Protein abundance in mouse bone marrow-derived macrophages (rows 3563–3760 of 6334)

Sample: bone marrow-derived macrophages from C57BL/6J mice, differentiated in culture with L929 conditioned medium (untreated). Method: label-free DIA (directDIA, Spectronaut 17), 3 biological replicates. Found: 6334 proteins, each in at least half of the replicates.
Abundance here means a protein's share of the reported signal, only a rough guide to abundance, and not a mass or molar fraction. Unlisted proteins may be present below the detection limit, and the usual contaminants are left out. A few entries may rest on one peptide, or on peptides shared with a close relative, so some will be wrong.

{"Rank": 3563, "Gene name": "Cyp4v2", "Name": "Cytochrome P450 4V2", "Amount (ppm)": 29, "Detected in": "3/3"}
{"Rank": 3564, "Gene name": "Hibch", "Name": "3-hydroxyisobutyryl-CoA hydrolase, mitochondrial", "Amount (ppm)": 29, "Detected in": "3/3"}
{"Rank": 3565, "Gene name": "Ssbp1", "Name": "Single-stranded DNA-binding protein, mitochondrial", "Amount (ppm)": 29, "Detected in": "3/3"}
{"Rank": 3566, "Gene name": "Tbrg4", "Name": "FAST kinase domain-containing protein 4", "Amount (ppm)": 29, "Detected in": "3/3"}
{"Rank": 3567, "Gene name": "Cwc22", "Name": "Pre-mRNA-splicing factor CWC22 homolog", "Amount (ppm)": 29, "Detected in": "3/3"}
{"Rank": 3568, "Gene name": "Tnip2", "Name": "TNFAIP3-interacting protein 2", "Amount (ppm)": 29, "Detected in": "3/3"}
{"Rank": 3569, "Gene name": "Trem2", "Name": "Triggering receptor expressed on myeloid cells 2", "Amount (ppm)": 29, "Detected in": "3/3"}
{"Rank": 3570, "Gene name": "Slc29a1", "Name": "Equilibrative nucleoside transporter 1", "Amount (ppm)": 29, "Detected in": "3/3"}
{"Rank": 3571, "Gene name": "Tmem9b", "Name": "Transmembrane protein 9B", "Amount (ppm)": 29, "Detected in": "3/3"}
{"Rank": 3572, "Gene name": "Casp7", "Name": "Caspase-7", "Amount (ppm)": 29, "Detected in": "3/3"}
{"Rank": 3573, "Gene name": "Mrpl16", "Name": "Large ribosomal subunit protein uL16m", "Amount (ppm)": 29, "Detected in": "3/3"}
{"Rank": 3574, "Gene name": "Lrrc8c", "Name": "Volume-regulated anion channel subunit LRRC8C", "Amount (ppm)": 29, "Detected in": "3/3"}
{"Rank": 3575, "Gene name": "Erc1", "Name": "ELKS/Rab6-interacting/CAST family member 1", "Amount (ppm)": 29, "Detected in": "3/3"}
{"Rank": 3576, "Gene name": "Mrpl9", "Name": "Large ribosomal subunit protein bL9m", "Amount (ppm)": 29, "Detected in": "3/3"}
{"Rank": 3577, "Gene name": "Hs2st1", "Name": "Heparan sulfate 2-O-sulfotransferase 1", "Amount (ppm)": 29, "Detected in": "3/3"}
{"Rank": 3578, "Gene name": "Nob1", "Name": "RNA-binding protein NOB1", "Amount (ppm)": 29, "Detected in": "3/3"}
{"Rank": 3579, "Gene name": "Spryd4", "Name": "SPRY domain-containing protein 4", "Amount (ppm)": 29, "Detected in": "3/3"}
{"Rank": 3580, "Gene name": "Xaf1", "Name": "XIAP-associated factor 1", "Amount (ppm)": 29, "Detected in": "3/3"}
{"Rank": 3581, "Gene name": "Cog3", "Name": "Conserved oligomeric Golgi complex subunit 3", "Amount (ppm)": 29, "Detected in": "3/3"}
{"Rank": 3582, "Gene name": "Ltn1", "Name": "E3 ubiquitin-protein ligase listerin", "Amount (ppm)": 29, "Detected in": "3/3"}
{"Rank": 3583, "Gene name": "Ndufb6", "Name": "NADH dehydrogenase [ubiquinone] 1 beta subcomplex subunit 6", "Amount (ppm)": 29, "Detected in": "3/3"}
{"Rank": 3584, "Gene name": "Sltm", "Name": "SAFB-like transcription modulator", "Amount (ppm)": 29, "Detected in": "3/3"}
{"Rank": 3585, "Gene name": "Dmxl1", "Name": "DmX-like protein 1", "Amount (ppm)": 29, "Detected in": "3/3"}
{"Rank": 3586, "Gene name": "Ppp4r3a", "Name": "Serine/threonine-protein phosphatase 4 regulatory subunit 3A", "Amount (ppm)": 29, "Detected in": "3/3"}
{"Rank": 3587, "Gene name": "Slc11a1", "Name": "Natural resistance-associated macrophage protein 1", "Amount (ppm)": 29, "Detected in": "3/3"}
{"Rank": 3588, "Gene name": "Gramd1b", "Name": "Protein Aster-B", "Amount (ppm)": 29, "Detected in": "3/3"}
{"Rank": 3589, "Gene name": "Flcn", "Name": "Folliculin", "Amount (ppm)": 29, "Detected in": "3/3"}
{"Rank": 3590, "Gene name": "Rnaseh2b", "Name": "Ribonuclease H2 subunit B", "Amount (ppm)": 29, "Detected in": "3/3"}
{"Rank": 3591, "Gene name": "Mtif2", "Name": "Translation initiation factor IF-2, mitochondrial", "Amount (ppm)": 29, "Detected in": "3/3"}
{"Rank": 3592, "Gene name": "Exosc6", "Name": "Exosome complex component MTR3", "Amount (ppm)": 29, "Detected in": "3/3"}
{"Rank": 3593, "Gene name": "Uckl1", "Name": "Uridine-cytidine kinase-like 1", "Amount (ppm)": 29, "Detected in": "3/3"}
{"Rank": 3594, "Gene name": "Dap3", "Name": "Small ribosomal subunit protein mS29", "Amount (ppm)": 29, "Detected in": "3/3"}
{"Rank": 3595, "Gene name": "Dars2", "Name": "Aspartate--tRNA ligase, mitochondrial", "Amount (ppm)": 29, "Detected in": "3/3"}
{"Rank": 3596, "Gene name": "Arb2a", "Name": "Cotranscriptional regulator ARB2A", "Amount (ppm)": 29, "Detected in": "3/3"}
{"Rank": 3597, "Gene name": "Tomm22", "Name": "Mitochondrial import receptor subunit TOM22 homolog", "Amount (ppm)": 29, "Detected in": "3/3"}
{"Rank": 3598, "Gene name": "Pih1d1", "Name": "PIH1 domain-containing protein 1", "Amount (ppm)": 29, "Detected in": "3/3"}
{"Rank": 3599, "Gene name": "Imp4", "Name": "U3 small nucleolar ribonucleoprotein protein IMP4", "Amount (ppm)": 29, "Detected in": "3/3"}
{"Rank": 3600, "Gene name": "Wdr37", "Name": "WD repeat-containing protein 37", "Amount (ppm)": 29, "Detected in": "3/3"}
{"Rank": 3601, "Gene name": "Tex10", "Name": "Testis-expressed protein 10", "Amount (ppm)": 29, "Detected in": "3/3"}
{"Rank": 3602, "Gene name": "Cgas", "Name": "Cyclic GMP-AMP synthase", "Amount (ppm)": 29, "Detected in": "3/3"}
{"Rank": 3603, "Gene name": "Akt1s1", "Name": "Proline-rich AKT1 substrate 1", "Amount (ppm)": 29, "Detected in": "3/3"}
{"Rank": 3604, "Gene name": "Eif2b1", "Name": "Translation initiation factor eIF2B subunit alpha", "Amount (ppm)": 29, "Detected in": "3/3"}
{"Rank": 3605, "Gene name": "Nup88", "Name": "Nuclear pore complex protein Nup88", "Amount (ppm)": 29, "Detected in": "3/3"}
{"Rank": 3606, "Gene name": "Senp3", "Name": "Sentrin-specific protease 3", "Amount (ppm)": 29, "Detected in": "3/3"}
{"Rank": 3607, "Gene name": "Gng12", "Name": "Guanine nucleotide-binding protein G(I)/G(S)/G(O) subunit gamma-12", "Amount (ppm)": 29, "Detected in": "3/3"}
{"Rank": 3608, "Gene name": "Tubgcp4", "Name": "Gamma-tubulin complex component 4", "Amount (ppm)": 29, "Detected in": "3/3"}
{"Rank": 3609, "Gene name": "Cebpg", "Name": "CCAAT/enhancer-binding protein gamma", "Amount (ppm)": 28, "Detected in": "3/3"}
{"Rank": 3610, "Gene name": "Pold1", "Name": "DNA polymerase delta catalytic subunit", "Amount (ppm)": 28, "Detected in": "3/3"}
{"Rank": 3611, "Gene name": "Nagpa", "Name": "N-acetylglucosamine-1-phosphodiester alpha-N-acetylglucosaminidase", "Amount (ppm)": 28, "Detected in": "3/3"}
{"Rank": 3612, "Gene name": "Tomm20", "Name": "Mitochondrial import receptor subunit TOM20 homolog", "Amount (ppm)": 28, "Detected in": "2/3"}
{"Rank": 3613, "Gene name": "Hirip3", "Name": "HIRA-interacting protein 3", "Amount (ppm)": 28, "Detected in": "3/3"}
{"Rank": 3614, "Gene name": "Plscr3", "Name": "Phospholipid scramblase 3", "Amount (ppm)": 28, "Detected in": "3/3"}
{"Rank": 3615, "Gene name": "Rtp4", "Name": "Receptor-transporting protein 4", "Amount (ppm)": 28, "Detected in": "3/3"}
{"Rank": 3616, "Gene name": "Elac2", "Name": "Zinc phosphodiesterase ELAC protein 2", "Amount (ppm)": 28, "Detected in": "3/3"}
{"Rank": 3617, "Gene name": "Twist2", "Name": "Twist-related protein 2", "Amount (ppm)": 28, "Detected in": "3/3"}
{"Rank": 3618, "Gene name": "Ctu2", "Name": "Cytoplasmic tRNA 2-thiolation protein 2", "Amount (ppm)": 28, "Detected in": "3/3"}
{"Rank": 3619, "Gene name": "Ubxn6", "Name": "UBX domain-containing protein 6", "Amount (ppm)": 28, "Detected in": "3/3"}
{"Rank": 3620, "Gene name": "Mrps5", "Name": "Small ribosomal subunit protein uS5m", "Amount (ppm)": 28, "Detected in": "3/3"}
{"Rank": 3621, "Gene name": "Ndc1", "Name": "Nucleoporin NDC1", "Amount (ppm)": 28, "Detected in": "3/3"}
{"Rank": 3622, "Gene name": "Mrpl28", "Name": "Large ribosomal subunit protein bL28m", "Amount (ppm)": 28, "Detected in": "3/3"}
{"Rank": 3623, "Gene name": "Usp4", "Name": "Ubiquitin carboxyl-terminal hydrolase 4", "Amount (ppm)": 28, "Detected in": "3/3"}
{"Rank": 3624, "Gene name": "Zeb2", "Name": "Zinc finger E-box-binding homeobox 2", "Amount (ppm)": 28, "Detected in": "3/3"}
{"Rank": 3625, "Gene name": "Mrpl1", "Name": "Large ribosomal subunit protein uL1m", "Amount (ppm)": 28, "Detected in": "3/3"}
{"Rank": 3626, "Gene name": "Ephb2/Epha7", "Name": "Ephrin type-B receptor 2", "Amount (ppm)": 28, "Detected in": "2/3"}
{"Rank": 3627, "Gene name": "Pus1", "Name": "Pseudouridylate synthase 1 homolog", "Amount (ppm)": 28, "Detected in": "3/3"}
{"Rank": 3628, "Gene name": "Wapl", "Name": "Wings apart-like protein homolog", "Amount (ppm)": 28, "Detected in": "3/3"}
{"Rank": 3629, "Gene name": "Ppil4", "Name": "Peptidyl-prolyl cis-trans isomerase-like 4", "Amount (ppm)": 28, "Detected in": "3/3"}
{"Rank": 3630, "Gene name": "Rnf130", "Name": "E3 ubiquitin-protein ligase RNF130", "Amount (ppm)": 28, "Detected in": "3/3"}
{"Rank": 3631, "Gene name": "Cog4", "Name": "Conserved oligomeric Golgi complex subunit 4", "Amount (ppm)": 28, "Detected in": "3/3"}
{"Rank": 3632, "Gene name": "Eif1ad", "Name": "Probable RNA-binding protein EIF1AD", "Amount (ppm)": 28, "Detected in": "3/3"}
{"Rank": 3633, "Gene name": "Lclat1", "Name": "Lysocardiolipin acyltransferase 1", "Amount (ppm)": 28, "Detected in": "3/3"}
{"Rank": 3634, "Gene name": "Hars2", "Name": "Histidine--tRNA ligase, mitochondrial", "Amount (ppm)": 28, "Detected in": "3/3"}
{"Rank": 3635, "Gene name": "Tanc1", "Name": "Protein TANC1", "Amount (ppm)": 28, "Detected in": "3/3"}
{"Rank": 3636, "Gene name": "Eif4e2", "Name": "Eukaryotic translation initiation factor 4E type 2", "Amount (ppm)": 28, "Detected in": "3/3"}
{"Rank": 3637, "Gene name": "Sh3pxd2a", "Name": "SH3 and PX domain-containing protein 2A", "Amount (ppm)": 28, "Detected in": "3/3"}
{"Rank": 3638, "Gene name": "Mrps25", "Name": "Small ribosomal subunit protein mS25", "Amount (ppm)": 28, "Detected in": "3/3"}
{"Rank": 3639, "Gene name": "Szrd1", "Name": "SUZ RNA-binding domain-containing", "Amount (ppm)": 28, "Detected in": "3/3"}
{"Rank": 3640, "Gene name": "Gne", "Name": "Bifunctional UDP-N-acetylglucosamine 2-epimerase/N-acetylmannosamine kinase", "Amount (ppm)": 28, "Detected in": "3/3"}
{"Rank": 3641, "Gene name": "Gtf2f2", "Name": "General transcription factor IIF subunit 2", "Amount (ppm)": 28, "Detected in": "3/3"}
{"Rank": 3642, "Gene name": "Glipr1", "Name": "Glioma pathogenesis-related protein 1", "Amount (ppm)": 28, "Detected in": "3/3"}
{"Rank": 3643, "Gene name": "B4galt7", "Name": "Beta-1,4-galactosyltransferase 7", "Amount (ppm)": 28, "Detected in": "3/3"}
{"Rank": 3644, "Gene name": "Prkx", "Name": "cAMP-dependent protein kinase catalytic subunit PRKX", "Amount (ppm)": 28, "Detected in": "3/3"}
{"Rank": 3645, "Gene name": "Ascc2", "Name": "Activating signal cointegrator 1 complex subunit 2", "Amount (ppm)": 28, "Detected in": "3/3"}
{"Rank": 3646, "Gene name": "Atg5", "Name": "Autophagy protein 5", "Amount (ppm)": 28, "Detected in": "3/3"}
{"Rank": 3647, "Gene name": "Rbm7", "Name": "RNA-binding protein 7", "Amount (ppm)": 28, "Detected in": "3/3"}
{"Rank": 3648, "Gene name": "Arfgap3", "Name": "ADP-ribosylation factor GTPase-activating protein 3", "Amount (ppm)": 28, "Detected in": "3/3"}
{"Rank": 3649, "Gene name": "Erg28", "Name": "Ergosterol biosynthetic protein 28 homolog", "Amount (ppm)": 28, "Detected in": "3/3"}
{"Rank": 3650, "Gene name": "Tmbim6", "Name": "Bax inhibitor 1", "Amount (ppm)": 28, "Detected in": "3/3"}
{"Rank": 3651, "Gene name": "Triobp", "Name": "TRIO and F-actin-binding protein", "Amount (ppm)": 28, "Detected in": "3/3"}
{"Rank": 3652, "Gene name": "Dcp2", "Name": "m7GpppN-mRNA hydrolase", "Amount (ppm)": 28, "Detected in": "3/3"}
{"Rank": 3653, "Gene name": "Mrps26", "Name": "Small ribosomal subunit protein mS26", "Amount (ppm)": 28, "Detected in": "3/3"}
{"Rank": 3654, "Gene name": "Tubgcp2", "Name": "Gamma-tubulin complex component 2", "Amount (ppm)": 28, "Detected in": "3/3"}
{"Rank": 3655, "Gene name": "Pank2", "Name": "Pantothenate kinase 2, mitochondrial", "Amount (ppm)": 28, "Detected in": "3/3"}
{"Rank": 3656, "Gene name": "Tmem106b", "Name": "Transmembrane protein 106B", "Amount (ppm)": 28, "Detected in": "3/3"}
{"Rank": 3657, "Gene name": "Tprg1l", "Name": "Tumor protein p63-regulated gene 1-like protein", "Amount (ppm)": 28, "Detected in": "3/3"}
{"Rank": 3658, "Gene name": "Elp2", "Name": "Elongator complex protein 2", "Amount (ppm)": 28, "Detected in": "3/3"}
{"Rank": 3659, "Gene name": "Mcee", "Name": "Methylmalonyl-CoA epimerase, mitochondrial", "Amount (ppm)": 28, "Detected in": "3/3"}
{"Rank": 3660, "Gene name": "Sestd1", "Name": "SEC14 domain and spectrin repeat-containing protein 1", "Amount (ppm)": 28, "Detected in": "3/3"}
{"Rank": 3661, "Gene name": "Exosc2", "Name": "Exosome complex component RRP4", "Amount (ppm)": 28, "Detected in": "3/3"}
{"Rank": 3662, "Gene name": "Afg3l1", "Name": "Mitochondrial inner membrane m-AAA protease component AFG3L1", "Amount (ppm)": 28, "Detected in": "3/3"}
{"Rank": 3663, "Gene name": "Zfand6", "Name": "AN1-type zinc finger protein 6", "Amount (ppm)": 28, "Detected in": "3/3"}
{"Rank": 3664, "Gene name": "Isoc2a", "Name": "Isochorismatase domain-containing protein 2A", "Amount (ppm)": 28, "Detected in": "3/3"}
{"Rank": 3665, "Gene name": "Mrpl40", "Name": "Large ribosomal subunit protein mL40", "Amount (ppm)": 28, "Detected in": "3/3"}
{"Rank": 3666, "Gene name": "Fsd1l", "Name": "FSD1-like protein", "Amount (ppm)": 28, "Detected in": "3/3"}
{"Rank": 3667, "Gene name": "Usf2", "Name": "Upstream stimulatory factor 2", "Amount (ppm)": 28, "Detected in": "3/3"}
{"Rank": 3668, "Gene name": "Lrch1", "Name": "Leucine-rich repeat and calponin homology domain-containing protein 1", "Amount (ppm)": 28, "Detected in": "3/3"}
{"Rank": 3669, "Gene name": "Smpd1", "Name": "Sphingomyelin phosphodiesterase", "Amount (ppm)": 28, "Detected in": "3/3"}
{"Rank": 3670, "Gene name": "Ints9", "Name": "Integrator complex subunit 9", "Amount (ppm)": 28, "Detected in": "3/3"}
{"Rank": 3671, "Gene name": "Trim30a", "Name": "Tripartite motif-containing protein 30A", "Amount (ppm)": 28, "Detected in": "3/3"}
{"Rank": 3672, "Gene name": "Sc5d", "Name": "Lathosterol oxidase", "Amount (ppm)": 28, "Detected in": "3/3"}
{"Rank": 3673, "Gene name": "Anks1a", "Name": "Ankyrin repeat and SAM domain-containing protein 1A", "Amount (ppm)": 28, "Detected in": "3/3"}
{"Rank": 3674, "Gene name": "Srp19", "Name": "Signal recognition particle 19 kDa protein", "Amount (ppm)": 28, "Detected in": "3/3"}
{"Rank": 3675, "Gene name": "Chchd4", "Name": "Mitochondrial intermembrane space import and assembly protein 40", "Amount (ppm)": 28, "Detected in": "3/3"}
{"Rank": 3676, "Gene name": "Rbck1", "Name": "RanBP-type and C3HC4-type zinc finger-containing protein 1", "Amount (ppm)": 28, "Detected in": "3/3"}
{"Rank": 3677, "Gene name": "Elf1", "Name": "ETS-related transcription factor Elf-1", "Amount (ppm)": 27, "Detected in": "3/3"}
{"Rank": 3678, "Gene name": "Akap8", "Name": "A-kinase anchor protein 8", "Amount (ppm)": 27, "Detected in": "3/3"}
{"Rank": 3679, "Gene name": "Dnajc11", "Name": "DnaJ homolog subfamily C member 11", "Amount (ppm)": 27, "Detected in": "3/3"}
{"Rank": 3680, "Gene name": "Pafah2", "Name": "Platelet-activating factor acetylhydrolase 2, cytoplasmic", "Amount (ppm)": 27, "Detected in": "3/3"}
{"Rank": 3681, "Gene name": "Eri3", "Name": "ERI1 exoribonuclease 3", "Amount (ppm)": 27, "Detected in": "3/3"}
{"Rank": 3682, "Gene name": "Q9D937", "Name": "Uncharacterized protein C11orf98 homolog", "Amount (ppm)": 27, "Detected in": "3/3"}
{"Rank": 3683, "Gene name": "Pole3", "Name": "DNA polymerase epsilon subunit 3", "Amount (ppm)": 27, "Detected in": "3/3"}
{"Rank": 3684, "Gene name": "Tnfaip2", "Name": "Tumor necrosis factor alpha-induced protein 2", "Amount (ppm)": 27, "Detected in": "3/3"}
{"Rank": 3685, "Gene name": "Fer", "Name": "Tyrosine-protein kinase Fer", "Amount (ppm)": 27, "Detected in": "3/3"}
{"Rank": 3686, "Gene name": "Exosc3", "Name": "Exosome complex component RRP40", "Amount (ppm)": 27, "Detected in": "3/3"}
{"Rank": 3687, "Gene name": "Tmem168", "Name": "Transmembrane protein 168", "Amount (ppm)": 27, "Detected in": "3/3"}
{"Rank": 3688, "Gene name": "Mrpl43", "Name": "Large ribosomal subunit protein mL43", "Amount (ppm)": 27, "Detected in": "3/3"}
{"Rank": 3689, "Gene name": "Dis3l2", "Name": "DIS3-like exonuclease 2", "Amount (ppm)": 27, "Detected in": "3/3"}
{"Rank": 3690, "Gene name": "Gosr2", "Name": "Golgi SNAP receptor complex member 2", "Amount (ppm)": 27, "Detected in": "3/3"}
{"Rank": 3691, "Gene name": "Tsc22d4", "Name": "TSC22 domain family protein 4", "Amount (ppm)": 27, "Detected in": "3/3"}
{"Rank": 3692, "Gene name": "Decr2", "Name": "Peroxisomal 2,4-dienoyl-CoA reductase [(3E)-enoyl-CoA-producing]", "Amount (ppm)": 27, "Detected in": "3/3"}
{"Rank": 3693, "Gene name": "Nop9", "Name": "Nucleolar protein 9", "Amount (ppm)": 27, "Detected in": "3/3"}
{"Rank": 3694, "Gene name": "Timm17b", "Name": "Mitochondrial import inner membrane translocase subunit Tim17-B", "Amount (ppm)": 27, "Detected in": "3/3"}
{"Rank": 3695, "Gene name": "Cox17", "Name": "Cytochrome c oxidase copper chaperone", "Amount (ppm)": 27, "Detected in": "3/3"}
{"Rank": 3696, "Gene name": "Rptor", "Name": "Regulatory-associated protein of mTOR", "Amount (ppm)": 27, "Detected in": "3/3"}
{"Rank": 3697, "Gene name": "Q8R3Y5", "Name": "Uncharacterized protein C19orf47 homolog", "Amount (ppm)": 27, "Detected in": "3/3"}
{"Rank": 3698, "Gene name": "Sel1l", "Name": "Protein sel-1 homolog 1", "Amount (ppm)": 27, "Detected in": "3/3"}
{"Rank": 3699, "Gene name": "Wdr11", "Name": "WD repeat-containing protein 11", "Amount (ppm)": 27, "Detected in": "3/3"}
{"Rank": 3700, "Gene name": "Tmem115", "Name": "Transmembrane protein 115", "Amount (ppm)": 27, "Detected in": "3/3"}
{"Rank": 3701, "Gene name": "Nmd3", "Name": "60S ribosomal export protein NMD3", "Amount (ppm)": 27, "Detected in": "3/3"}
{"Rank": 3702, "Gene name": "Dhrs3", "Name": "Short-chain dehydrogenase/reductase 3", "Amount (ppm)": 27, "Detected in": "3/3"}
{"Rank": 3703, "Gene name": "Rabggtb", "Name": "Geranylgeranyl transferase type-2 subunit beta", "Amount (ppm)": 27, "Detected in": "3/3"}
{"Rank": 3704, "Gene name": "Tp53rkb", "Name": "EKC/KEOPS complex subunit Tp53rkb", "Amount (ppm)": 27, "Detected in": "3/3"}
{"Rank": 3705, "Gene name": "Slc43a2", "Name": "Large neutral amino acids transporter small subunit 4", "Amount (ppm)": 27, "Detected in": "3/3"}
{"Rank": 3706, "Gene name": "Tdrd7", "Name": "Tudor domain-containing protein 7", "Amount (ppm)": 27, "Detected in": "3/3"}
{"Rank": 3707, "Gene name": "Limd1", "Name": "LIM domain-containing protein 1", "Amount (ppm)": 27, "Detected in": "3/3"}
{"Rank": 3708, "Gene name": "Apoe", "Name": "Apolipoprotein E", "Amount (ppm)": 27, "Detected in": "3/3"}
{"Rank": 3709, "Gene name": "Mtmr3", "Name": "Phosphatidylinositol-3,5-bisphosphate 3-phosphatase MTMR3", "Amount (ppm)": 27, "Detected in": "3/3"}
{"Rank": 3710, "Gene name": "Cox7a2", "Name": "Cytochrome c oxidase subunit 7A2, mitochondrial", "Amount (ppm)": 27, "Detected in": "3/3"}
{"Rank": 3711, "Gene name": "Pi4kb", "Name": "Phosphatidylinositol 4-kinase beta", "Amount (ppm)": 27, "Detected in": "3/3"}
{"Rank": 3712, "Gene name": "Stag1", "Name": "Cohesin subunit SA-1", "Amount (ppm)": 27, "Detected in": "3/3"}
{"Rank": 3713, "Gene name": "Stx2", "Name": "Syntaxin-2", "Amount (ppm)": 27, "Detected in": "3/3"}
{"Rank": 3714, "Gene name": "Poglut3", "Name": "Protein O-glucosyltransferase 3", "Amount (ppm)": 27, "Detected in": "3/3"}
{"Rank": 3715, "Gene name": "Letmd1", "Name": "LETM1 domain-containing protein 1", "Amount (ppm)": 27, "Detected in": "3/3"}
{"Rank": 3716, "Gene name": "Clybl", "Name": "Citramalyl-CoA lyase, mitochondrial", "Amount (ppm)": 27, "Detected in": "3/3"}
{"Rank": 3717, "Gene name": "Lman2l", "Name": "VIP36-like protein", "Amount (ppm)": 27, "Detected in": "3/3"}
{"Rank": 3718, "Gene name": "App", "Name": "Amyloid-beta precursor protein", "Amount (ppm)": 27, "Detected in": "3/3"}
{"Rank": 3719, "Gene name": "Selenon", "Name": "Selenoprotein N", "Amount (ppm)": 27, "Detected in": "3/3"}
{"Rank": 3720, "Gene name": "Cers6", "Name": "Ceramide synthase 6", "Amount (ppm)": 27, "Detected in": "3/3"}
{"Rank": 3721, "Gene name": "Znf638", "Name": "Zinc finger protein 638", "Amount (ppm)": 27, "Detected in": "3/3"}
{"Rank": 3722, "Gene name": "Cpeb4", "Name": "Cytoplasmic polyadenylation element-binding protein 4", "Amount (ppm)": 27, "Detected in": "3/3"}
{"Rank": 3723, "Gene name": "Rex1bd", "Name": "Required for excision 1-B domain-containing protein", "Amount (ppm)": 27, "Detected in": "3/3"}
{"Rank": 3724, "Gene name": "Ciao3", "Name": "Cytosolic iron-sulfur assembly component 3", "Amount (ppm)": 27, "Detected in": "3/3"}
{"Rank": 3725, "Gene name": "Chaf1b", "Name": "Chromatin assembly factor 1 subunit B", "Amount (ppm)": 27, "Detected in": "3/3"}
{"Rank": 3726, "Gene name": "Fntb", "Name": "Protein farnesyltransferase subunit beta", "Amount (ppm)": 27, "Detected in": "3/3"}
{"Rank": 3727, "Gene name": "Utp14a", "Name": "U3 small nucleolar RNA-associated protein 14 homolog A", "Amount (ppm)": 27, "Detected in": "3/3"}
{"Rank": 3728, "Gene name": "Naip2", "Name": "Baculoviral IAP repeat-containing protein 1b", "Amount (ppm)": 27, "Detected in": "3/3"}
{"Rank": 3729, "Gene name": "Kank2", "Name": "KN motif and ankyrin repeat domain-containing protein 2", "Amount (ppm)": 27, "Detected in": "3/3"}
{"Rank": 3730, "Gene name": "Rbm27", "Name": "RNA-binding protein 27", "Amount (ppm)": 27, "Detected in": "3/3"}
{"Rank": 3731, "Gene name": "Sbno1", "Name": "Protein strawberry notch homolog 1", "Amount (ppm)": 27, "Detected in": "3/3"}
{"Rank": 3732, "Gene name": "Gnl1", "Name": "Guanine nucleotide-binding protein-like 1", "Amount (ppm)": 27, "Detected in": "3/3"}
{"Rank": 3733, "Gene name": "Antxr2", "Name": "Anthrax toxin receptor 2", "Amount (ppm)": 27, "Detected in": "3/3"}
{"Rank": 3734, "Gene name": "Idua", "Name": "Alpha-L-iduronidase", "Amount (ppm)": 27, "Detected in": "3/3"}
{"Rank": 3735, "Gene name": "Gstk1", "Name": "Glutathione S-transferase kappa 1", "Amount (ppm)": 27, "Detected in": "3/3"}
{"Rank": 3736, "Gene name": "Tp53bp1", "Name": "TP53-binding protein 1", "Amount (ppm)": 27, "Detected in": "3/3"}
{"Rank": 3737, "Gene name": "Tle1", "Name": "Transducin-like enhancer protein 1", "Amount (ppm)": 26, "Detected in": "3/3"}
{"Rank": 3738, "Gene name": "Dvl2", "Name": "Segment polarity protein dishevelled homolog DVL-2", "Amount (ppm)": 26, "Detected in": "3/3"}
{"Rank": 3739, "Gene name": "Agpat1", "Name": "1-acyl-sn-glycerol-3-phosphate acyltransferase alpha", "Amount (ppm)": 26, "Detected in": "3/3"}
{"Rank": 3740, "Gene name": "Mrps35", "Name": "Small ribosomal subunit protein mS35", "Amount (ppm)": 26, "Detected in": "3/3"}
{"Rank": 3741, "Gene name": "Hmgn5", "Name": "High mobility group nucleosome-binding domain-containing protein 5", "Amount (ppm)": 26, "Detected in": "3/3"}
{"Rank": 3742, "Gene name": "Dap", "Name": "Death-associated protein 1", "Amount (ppm)": 26, "Detected in": "3/3"}
{"Rank": 3743, "Gene name": "Ap4b1", "Name": "AP-4 complex subunit beta-1", "Amount (ppm)": 26, "Detected in": "3/3"}
{"Rank": 3744, "Gene name": "Ypel5", "Name": "Protein yippee-like 5", "Amount (ppm)": 26, "Detected in": "3/3"}
{"Rank": 3745, "Gene name": "Ppil3", "Name": "Peptidyl-prolyl cis-trans isomerase-like 3", "Amount (ppm)": 26, "Detected in": "3/3"}
{"Rank": 3746, "Gene name": "Unc119", "Name": "Protein unc-119 homolog A", "Amount (ppm)": 26, "Detected in": "3/3"}
{"Rank": 3747, "Gene name": "Fkbp1b", "Name": "Peptidyl-prolyl cis-trans isomerase FKBP1B", "Amount (ppm)": 26, "Detected in": "3/3"}
{"Rank": 3748, "Gene name": "Syf2", "Name": "Pre-mRNA-splicing factor SYF2", "Amount (ppm)": 26, "Detected in": "3/3"}
{"Rank": 3749, "Gene name": "Hexim1", "Name": "Protein HEXIM1", "Amount (ppm)": 26, "Detected in": "3/3"}
{"Rank": 3750, "Gene name": "Lsg1", "Name": "Large subunit GTPase 1 homolog", "Amount (ppm)": 26, "Detected in": "3/3"}
{"Rank": 3751, "Gene name": "Zc3hc1", "Name": "Zinc finger C3HC-type protein 1", "Amount (ppm)": 26, "Detected in": "3/3"}
{"Rank": 3752, "Gene name": "Ecpas", "Name": "Proteasome adapter and scaffold protein ECM29", "Amount (ppm)": 26, "Detected in": "3/3"}
{"Rank": 3753, "Gene name": "Dtnbp1", "Name": "Dysbindin", "Amount (ppm)": 26, "Detected in": "3/3"}
{"Rank": 3754, "Gene name": "Armc6", "Name": "Armadillo repeat-containing protein 6", "Amount (ppm)": 26, "Detected in": "3/3"}
{"Rank": 3755, "Gene name": "Dhx30", "Name": "ATP-dependent RNA helicase DHX30", "Amount (ppm)": 26, "Detected in": "3/3"}
{"Rank": 3756, "Gene name": "Tbl1x", "Name": "F-box-like/WD repeat-containing protein TBL1X", "Amount (ppm)": 26, "Detected in": "3/3"}
{"Rank": 3757, "Gene name": "Cyth1", "Name": "Cytohesin-1", "Amount (ppm)": 26, "Detected in": "3/3"}
{"Rank": 3758, "Gene name": "Htatsf1", "Name": "17S U2 SnRNP complex component HTATSF1", "Amount (ppm)": 26, "Detected in": "3/3"}
{"Rank": 3759, "Gene name": "Pxn", "Name": "Paxillin", "Amount (ppm)": 26, "Detected in": "3/3"}
{"Rank": 3760, "Gene name": "Eif2d", "Name": "Eukaryotic translation initiation factor 2D", "Amount (ppm)": 26, "Detected in": "3/3"}